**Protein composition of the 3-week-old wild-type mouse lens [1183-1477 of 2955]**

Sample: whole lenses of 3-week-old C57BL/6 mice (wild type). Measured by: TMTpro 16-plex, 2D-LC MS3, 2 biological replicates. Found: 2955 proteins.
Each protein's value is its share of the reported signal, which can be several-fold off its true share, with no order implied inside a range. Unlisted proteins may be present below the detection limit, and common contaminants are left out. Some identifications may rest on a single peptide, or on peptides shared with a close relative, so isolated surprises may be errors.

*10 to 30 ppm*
gene_name	protein_id	protein_name
Abhd4	Q8VD66	(Lyso)-N-acylphosphatidylethanolamine lipase
Acaa1a	Q921H8	3-ketoacyl-CoA thiolase A, peroxisomal
Acadm	P45952	Medium-chain specific acyl-CoA dehydrogenase, mitochondrial
Actr1b	Q8R5C5	Beta-centractin
Adrm1	Q9JKV1	Proteasomal ubiquitin receptor ADRM1
Agfg1	Q8K2K6	Arf-GAP domain and FG repeat-containing protein 1
Ahcyl1	Q80SW1	S-adenosylhomocysteine hydrolase-like protein 1
Alad	P10518	Delta-aminolevulinic acid dehydratase
Aldh18a1	Q9Z110	Delta-1-pyrroline-5-carboxylate synthase
Aldh6a1	Q9EQ20	Methylmalonate-semialdehyde/malonate-semialdehyde dehydrogenase [acylating], mitochondrial
Alg2	Q9DBE8	Alpha-1,3/1,6-mannosyltransferase ALG2
Alox15	P39654	Polyunsaturated fatty acid lipoxygenase ALOX15
Anp32e	P97822	Acidic leucine-rich nuclear phosphoprotein 32 family member E
Ap3b1	Q9Z1T1	AP-3 complex subunit beta-1
Ap3m1	Q9JKC8	AP-3 complex subunit mu-1
Arf5	P84084	ADP-ribosylation factor 5
Arih1	Q9Z1K5	E3 ubiquitin-protein ligase ARIH1
Arl1	P61211	ADP-ribosylation factor-like protein 1
Arpc5l	Q9D898	Actin-related protein 2/3 complex subunit 5-like protein
As3mt	Q91WU5	Arsenite methyltransferase
Asns	Q61024	Asparagine synthetase [glutamine-hydrolyzing]
Aspscr1	Q8VBT9	Tether containing UBX domain for GLUT4
Atg3	Q9CPX6	Ubiquitin-like-conjugating enzyme ATG3
Atp5mk	Q78IK2	ATP synthase F(0) complex subunit k, mitochondrial
Atp6v0d1	P51863	V-type proton ATPase subunit d 1
Atp6v1f	Q9D1K2	V-type proton ATPase subunit F
B3gnt5	Q8BGY6	Lactosylceramide 1,3-N-acetyl-beta-D-glucosaminyltransferase
B9d2	Q3UK10	B9 domain-containing protein 2
Bax	Q07813	Apoptosis regulator BAX
Birc7	A2AWP0	Baculoviral IAP repeat-containing protein 7
Brox	Q8K2Q7	BRO1 domain-containing protein BROX
Calcoco1	Q8CGU1	Calcium-binding and coiled-coil domain-containing protein 1
Camk2g	Q923T9	Calcium/calmodulin-dependent protein kinase type II subunit gamma
Capza1	P47753	F-actin-capping protein subunit alpha-1
Carm1	Q9WVG6	Histone-arginine methyltransferase CARM1
Cast	P51125	Calpastatin
Cdc23	Q8BGZ4	Cell division cycle protein 23 homolog
Cdk5rap3	Q99LM2	CDK5 regulatory subunit-associated protein 3
Chd4	Q6PDQ2	Chromodomain-helicase-DNA-binding protein 4
Chmp1a	Q921W0	Charged multivesicular body protein 1a
Ciapin1	Q8WTY4	Anamorsin
Clpp	O88696	ATP-dependent Clp protease proteolytic subunit, mitochondrial
Col4a1	P02463	Collagen alpha-1(IV) chain
Col4a2	P08122	Collagen alpha-2(IV) chain
Comt	O88587	Catechol O-methyltransferase
Cox5a	P12787	Cytochrome c oxidase subunit 5A, mitochondrial
Cp	Q61147	Ceruloplasmin
Cpped1	Q8BFS6	Serine/threonine-protein phosphatase CPPED1
Cpt1a	P97742	Carnitine O-palmitoyltransferase 1, liver isoform
Csk	P41241	Tyrosine-protein kinase CSK
Csrp2	P97314	Cysteine and glycine-rich protein 2
Ctps2	P70303	CTP synthase 2
Ctsz	Q9WUU7	Cathepsin Z
Cyfip1	Q7TMB8	Cytoplasmic FMR1-interacting protein 1
Dazap1	Q9JII5	DAZ-associated protein 1
Dcakd	Q8BHC4	Dephospho-CoA kinase domain-containing protein
Dctn5	Q9QZB9	Dynactin subunit 5
Decr1	Q9CQ62	2,4-dienoyl-CoA reductase [(3E)-enoyl-CoA-producing], mitochondrial
Dhx30	Q99PU8	ATP-dependent RNA helicase DHX30
Dhx32	Q8BZS9	Putative pre-mRNA-splicing factor ATP-dependent RNA helicase DHX32
Dlgap4	B1AZP2	Disks large-associated protein 4
Dnajb11	Q99KV1	DnaJ homolog subfamily B member 11
Dnajc5	P60904	DnaJ homolog subfamily C member 5
Dpysl5	Q9EQF6	Dihydropyrimidinase-related protein 5
Drg1	P32233	Developmentally-regulated GTP-binding protein 1
Dtymk	P97930	Thymidylate kinase
Dynlrb1	P62627	Dynein light chain roadblock-type 1
Dynlt1	P51807	Dynein light chain Tctex-type 1
Ecpas	Q6PDI5	Proteasome adapter and scaffold protein ECM29
Eef1akmt2	Q9D853	EEF1A lysine methyltransferase 2
Eif2b4	Q61749	Translation initiation factor eIF2B subunit delta
Eif2b5	Q8CHW4	Translation initiation factor eIF2B subunit epsilon
Eif4e	P63073	Eukaryotic translation initiation factor 4E
Elmo2	Q8BHL5	Engulfment and cell motility protein 2
Emc1	Q8C7X2	ER membrane protein complex subunit 1
Epm2aip1	Q8VEH5	EPM2A-interacting protein 1
Erh	P84089	Enhancer of rudimentary homolog
Eri3	Q8C460	ERI1 exoribonuclease 3
Erich5	Q8K0S2	Glutamate-rich protein 5
Erp44	Q9D1Q6	Endoplasmic reticulum resident protein 44
Faf2	Q3TDN2	FAS-associated factor 2
Faim	Q9WUD8	Fas apoptotic inhibitory molecule 1
Fam114a1	Q9D281	Protein Noxp20
FAM120A	Q6A0A9	Constitutive coactivator of PPAR-gamma-like protein 1
Fam98a	Q3TJZ6	Protein FAM98A
Fbn2	Q61555	Fibrillin-2
Fnta	Q61239	Protein farnesyltransferase/geranylgeranyltransferase type-1 subunit alpha
Fryl	F8VQ05	FRY like transcription coactivator
Fus	P56959	RNA-binding protein FUS
Fxr1	Q61584	RNA-binding protein FXR1
Gabarapl1	Q8R3R8	Gamma-aminobutyric acid receptor-associated protein-like 1
Gak	Q99KY4	Cyclin-G-associated kinase
Galnt2	Q6PB93	Polypeptide N-acetylgalactosaminyltransferase 2
Get4	Q9D1H7	Golgi to ER traffic protein 4 homolog
Gmppb	Q8BTZ7	Mannose-1-phosphate guanylyltransferase catalytic subunit beta
Gnai2	P08752	Guanine nucleotide-binding protein G(i) subunit alpha-2
Gnpda2	Q9CRC9	Glucosamine-6-phosphate deaminase 2
Golga4	Q91VW5	Golgin subfamily A member 4
Gstm7	Q80W21	Glutathione S-transferase Mu 7
Gtf2i	Q9ESZ8	General transcription factor II-I
H1-1	P43275	Histone H1.1
Hibadh	Q99L13	3-hydroxyisobutyrate dehydrogenase, mitochondrial
Hk2	O08528	Hexokinase-2
Hmgcs1	Q8JZK9	Hydroxymethylglutaryl-CoA synthase, cytoplasmic
Hnrnph3	D3Z3N4	Heterogeneous nuclear ribonucleoprotein H3
Hp1bp3	Q3TEA8	Heterochromatin protein 1-binding protein 3
Hsd17b4	P51660	Peroxisomal multifunctional enzyme type 2
Igf2bp3	Q9CPN8	Insulin-like growth factor 2 mRNA-binding protein 3
Igf2r	Q07113	Cation-independent mannose-6-phosphate receptor
Ints3	Q7TPD0	Integrator complex subunit 3
Iqsec1	Q8R0S2	IQ motif and SEC7 domain-containing protein 1
Jam3	Q9D8B7	Junctional adhesion molecule C
Jpt2	Q6PGH2	Jupiter microtubule associated homolog 2
Kctd12	Q6WVG3	BTB/POZ domain-containing protein KCTD12
Khsrp	Q3U0V1	Far upstream element-binding protein 2
Kpna1	Q60960	Importin subunit alpha-5
Kras	P32883	GTPase KRas
Ktn1	Q61595	Kinectin
Lactb2	Q99KR3	Endoribonuclease LACTB2
Lama2	Q60675	Laminin subunit alpha-2
Larp4	Q8BWW4	La-related protein 4
Lsm4	Q9QXA5	U6 snRNA-associated Sm-like protein LSm4
Lsm7	Q9CQQ8	U6 snRNA-associated Sm-like protein LSm7
Lss	Q8BLN5	Lanosterol synthase
Lyz2	P08905	Lysozyme C-2
Lzic	Q8K3C3	Protein LZIC
Mab21l1	O70299	Putative nucleotidyltransferase MAB21L1
Manf	Q9CXI5	Mesencephalic astrocyte-derived neurotrophic factor
Map1s	Q8C052	Microtubule-associated protein 1S
Map2k4	P47809	Dual specificity mitogen-activated protein kinase kinase 4
Mapre2	Q8R001	Microtubule-associated protein RP/EB family member 2
Mapre3	Q6PER3	Microtubule-associated protein RP/EB family member 3
Marcksl1	P28667	MARCKS-related protein
Mpi	Q924M7	Mannose-6-phosphate isomerase
Mri1	Q9CQT1	Methylthioribose-1-phosphate isomerase
Msi1	Q61474	RNA-binding protein Musashi homolog 1
Msi2	Q920Q6	RNA-binding protein Musashi homolog 2
Msto1	Q2YDW2	Protein misato homolog 1
Mtco2	P00405	Cytochrome c oxidase subunit 2
Mtmr7	Q9Z2C9	Phosphatidylinositol-3-phosphate phosphatase MTMR7
Myef2	Q8C854	Myelin expression factor 2
Myg1	Q9JK81	MYG1 exonuclease
Myl12b	Q3THE2	Myosin regulatory light chain 12B
Nae1	Q8VBW6	NEDD8-activating enzyme E1 regulatory subunit
Nans	Q99J77	N-acetylneuraminate-9-phosphate synthase
Nasp	Q99MD9	Nuclear autoantigenic sperm protein
Naxe	Q8K4Z3	NAD(P)H-hydrate epimerase
Ndufa10	Q99LC3	NADH dehydrogenase [ubiquinone] 1 alpha subcomplex subunit 10, mitochondrial
Ndufb4	Q9CQC7	NADH dehydrogenase [ubiquinone] 1 beta subcomplex subunit 4
Ndufs3	Q9DCT2	NADH dehydrogenase [ubiquinone] iron-sulfur protein 3, mitochondrial
Ndufs6	P52503	NADH dehydrogenase [ubiquinone] iron-sulfur protein 6, mitochondrial
Ndufv1	Q91YT0	NADH dehydrogenase [ubiquinone] flavoprotein 1, mitochondrial
Nhlrc2	Q8BZW8	NHL repeat-containing protein 2
Nnt	Q61941	NAD(P) transhydrogenase, mitochondrial
Nsf	P46460	Vesicle-fusing ATPase
Nsun2	Q1HFZ0	RNA cytosine C(5)-methyltransferase NSUN2
Nt5c2	Q3V1L4	Cytosolic purine 5'-nucleotidase
Nudt22	Q9DD16	Uridine diphosphate glucose pyrophosphatase NUDT22
Nudt3	Q9JI46	Diphosphoinositol polyphosphate phosphohydrolase 1
Nudt5	Q9JKX6	ADP-sugar pyrophosphatase
Nup205	B9EJ54	Nucleoporin 205
Ogt	Q8CGY8	UDP-N-acetylglucosamine--peptide N-acetylglucosaminyltransferase 110 kDa subunit
Optn	Q8K3K8	Optineurin
Osbpl11	Q8CI95	Oxysterol-binding protein-related protein 11
Pabpc4	Q6PHQ9	Polyadenylate-binding protein
Pacsin2	Q9WVE8	Protein kinase C and casein kinase substrate in neurons protein 2
Parp1	P11103	Poly [ADP-ribose] polymerase 1
Parva	Q9EPC1	Alpha-parvin
Pcna	P17918	Proliferating cell nuclear antigen
Pdcd6	P12815	Programmed cell death protein 6
Pde6d	O55057	Retinal rod rhodopsin-sensitive cGMP 3',5'-cyclic phosphodiesterase subunit delta
Pdpk1	Q9Z2A0	3-phosphoinositide-dependent protein kinase 1
Pdxdc1	Q99K01	Pyridoxal-dependent decarboxylase domain-containing protein 1
Pfas	Q5SUR0	Phosphoribosylformylglycinamidine synthase
Pfdn1	Q9CWM4	Prefoldin subunit 1
Pfdn5	Q9WU28	Prefoldin subunit 5
Pgp	Q8CHP8	Glycerol-3-phosphate phosphatase
Pgrmc1	O55022	Membrane-associated progesterone receptor component 1
Pin4	Q9CWW6	Peptidyl-prolyl cis-trans isomerase NIMA-interacting 4
Ppih	Q9D868	Peptidyl-prolyl cis-trans isomerase H
Ppil1	Q9D0W5	Peptidyl-prolyl cis-trans isomerase-like 1
Prdx3	P20108	Thioredoxin-dependent peroxide reductase, mitochondrial
Prkab2	Q6PAM0	5'-AMP-activated protein kinase subunit beta-2
Prkacb	P68181	cAMP-dependent protein kinase catalytic subunit beta
Prps1	Q9D7G0	Ribose-phosphate pyrophosphokinase 1
Prpsap1	Q9D0M1	Phosphoribosyl pyrophosphate synthase-associated protein 1
Prrc1	Q3UPH1	Protein PRRC1
Prxl2a	Q9CYH2	Peroxiredoxin-like 2A
Pstpip2	Q99M15	Proline-serine-threonine phosphatase-interacting protein 2
Ptgr2	Q8VDQ1	Prostaglandin reductase 2
Puf60	Q3UEB3	Poly(U)-binding-splicing factor PUF60
Rab1b	Q9D1G1	Ras-related protein Rab-1B
Rab21	P35282	Ras-related protein Rab-21
Rab35	Q6PHN9	Ras-related protein Rab-35
Rab3gap2	Q8BMG7	Rab3 GTPase-activating protein non-catalytic subunit
Rab8a	P55258	Ras-related protein Rab-8A
Rae1	Q8C570	mRNA export factor
Reep5	Q60870	Receptor expression-enhancing protein 5
Ric8a	Q3TIR3	Chaperone Ric-8A
Rpl18	P35980	Large ribosomal subunit protein eL18
Rraga	Q80X95	Ras-related GTP-binding protein A
Rras2	P62071	Ras-related protein R-Ras2
Rtn3	Q9ES97	Reticulon-3
Samm50	Q8BGH2	Sorting and assembly machinery component 50 homolog
Scamp3	O35609	Secretory carrier-associated membrane protein 3
Sccpdh	Q8R127	Saccharopine dehydrogenase-like oxidoreductase
Sdk2	Q6V4S5	Protein sidekick-2
Sec22b	O08547	Vesicle-trafficking protein SEC22b
Sec24c	G3X972	Sec24 related gene family, member C (S. cerevisiae)
Sec61a1	P61620	Protein transport protein Sec61 subunit alpha isoform 1
Selenbp1	P17563	Methanethiol oxidase
Sepsecs	Q6P6M7	O-phosphoseryl-tRNA(Sec) selenium transferase
Septin11	Q8C1B7	Septin-11
Septin8	Q8CHH9	Septin-8
Sesn3	Q9CYP7	Sestrin-3
Setd7	Q8VHL1	Histone-lysine N-methyltransferase SETD7
Sgta	Q8BJU0	Small glutamine-rich tetratricopeptide repeat-containing protein alpha
Sh3bgrl	Q9JJU8	Adapter Sh3bgrl
Sipa1l3	G3X9J0	Signal-induced proliferation-associated 1-like protein 3
Sirt2	Q8VDQ8	NAD-dependent protein deacetylase sirtuin-2
Skic8	Q9ERF3	Superkiller complex protein 8
Slc20a2	Q80UP8	Sodium-dependent phosphate transporter 2
Slc25a1	Q8JZU2	Tricarboxylate transport protein, mitochondrial
Slc7a5	Q9Z127	Large neutral amino acids transporter small subunit 1
Smarcc1	P97496	SWI/SNF complex subunit SMARCC1
Snrnp70	Q62376	U1 small nuclear ribonucleoprotein 70 kDa
Snrpb	P27048	Small nuclear ribonucleoprotein-associated protein B
Sntb1	Q99L88	Beta-1-syntrophin
Snx2	Q9CWK8	Sorting nexin-2
Snx3	O70492	Sorting nexin-3
Sord	Q64442	Sorbitol dehydrogenase
Sparc	P07214	SPARC
Spryd4	Q91WK1	SPRY domain-containing protein 4
Srprb	P47758	Signal recognition particle receptor subunit beta
Srrt	Q99MR6	Serrate RNA effector molecule homolog
Srsf6	Q3TWW8	Serine/arginine-rich splicing factor 6
Stk38	Q91VJ4	Serine/threonine-protein kinase 38
Strip1	Q8C079	Striatin-interacting protein 1
Stt3b	Q3TDQ1	Dolichyl-diphosphooligosaccharide--protein glycosyltransferase subunit STT3B
Tacc2	Q9JJG0	Transforming acidic coiled-coil-containing protein 2
Tagln	P37804	Transgelin
Tbc1d15	Q9CXF4	TBC1 domain family member 15
Tbc1d17	Q8BYH7	TBC1 domain family member 17
Tbce	Q8CIV8	Tubulin-specific chaperone E
Tcof1	O08784	Treacle protein
Thumpd3	P97770	tRNA (guanine(6)-N(2))-methyltransferase THUMP3
Tma7	Q8K003	Translation machinery-associated protein 7
Tmed9	Q99KF1	Transmembrane emp24 domain-containing protein 9
Tmem47	Q9JJG6	Transmembrane protein 47
Tmx1	Q8VBT0	Thioredoxin-related transmembrane protein 1
Tomm34	Q9CYG7	Mitochondrial import receptor subunit TOM34
Tomm40	Q9QYA2	Mitochondrial import receptor subunit TOM40 homolog
Tpm3	P21107	Tropomyosin alpha-3 chain
Tpmt	O55060	Thiopurine S-methyltransferase
Tpr	F6ZDS4	Nucleoprotein TPR
Trnt1	Q8K1J6	CCA tRNA nucleotidyltransferase 1, mitochondrial
Tspan14	Q8QZY6	Tetraspanin-14
U2af2	P26369	Splicing factor U2AF 65 kDa subunit
Ube2d2	P62838	Ubiquitin-conjugating enzyme E2 D2
Ube3a	O08759	Ubiquitin-protein ligase E3A
Ubl5	Q9EPV8	Ubiquitin-like protein 5
Ubqln1	Q8R317	Ubiquilin-1
Ubxn6	Q99PL6	UBX domain-containing protein 6
Ufl1	Q8CCJ3	E3 UFM1-protein ligase 1
Ufm1	P61961	Ubiquitin-fold modifier 1
Uqcrb	Q9D855	Cytochrome b-c1 complex subunit 7
Usp47	Q8BY87	Ubiquitin carboxyl-terminal hydrolase 47
Vapb	Q9QY76	Vesicle-associated membrane protein-associated protein B
Vat1l	Q80TB8	Synaptic vesicle membrane protein VAT-1 homolog-like
Vit	Q8VHI5	Vitrin
Vps26a	P40336	Vacuolar protein sorting-associated protein 26A
Vps28	Q9D1C8	Vacuolar protein sorting-associated protein 28 homolog
Vps4b	P46467	Vacuolar protein sorting-associated protein 4B
Washc4	Q3UMB9	WASH complex subunit 4
Washc5	Q8C2E7	WASH complex subunit 5
Wipi1	Q8R3E3	WD repeat domain phosphoinositide-interacting protein 1
Xpot	Q9CRT8	Exportin-T
Ybx1	P62960	Y-box-binding protein 1
Zyx	Q62523	Zyxin

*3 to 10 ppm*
gene	accession	name
Cisd2	Q9CQB5	CDGSH iron-sulfur domain-containing protein 2
Dcun1d1	Q9QZ73	DCN1-like protein 1
Dhrs1	Q99L04	Dehydrogenase/reductase SDR family member 1
Eif6	O55135	Eukaryotic translation initiation factor 6
Glb1	P23780	Beta-galactosidase
Gmds	Q8K0C9	GDP-mannose 4,6 dehydratase
Gnaq	P21279	Guanine nucleotide-binding protein G(q) subunit alpha
Nit1	Q8VDK1	Deaminated glutathione amidase
Nmral1	Q8K2T1	NmrA-like family domain-containing protein 1
Pmvk	Q9D1G2	Phosphomevalonate kinase
Raly	Q64012	RNA-binding protein Raly
Rwdd1	Q9CQK7	RWD domain-containing protein 1
Slc2a1	P17809	Solute carrier family 2, facilitated glucose transporter member 1
Srp14	P16254	Signal recognition particle 14 kDa protein
Suclg2	Q9Z2I8	Succinate--CoA ligase [GDP-forming] subunit beta, mitochondrial
Vac14	Q80WQ2	Protein VAC14 homolog